## A0A1D5PFE0 – Collagen type XXVI alpha 1 chain in Gallus gallus

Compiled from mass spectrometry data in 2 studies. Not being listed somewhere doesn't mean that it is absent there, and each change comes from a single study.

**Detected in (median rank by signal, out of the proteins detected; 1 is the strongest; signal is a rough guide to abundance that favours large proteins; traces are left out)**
chondrogenic micromass culture | no. 1600 of 5900 (1 study)

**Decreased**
day 15 vs day 1 of chondrogenic culture, in chondrogenic micromass cultures from chicken embryonic limb bud chondroprogenitor cells: 1.7× (n=3)

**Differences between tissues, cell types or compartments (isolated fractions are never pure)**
migrasomes (collagen) vs cell body, in Gallus gallus embryo cells: 3.7× higher (n=3)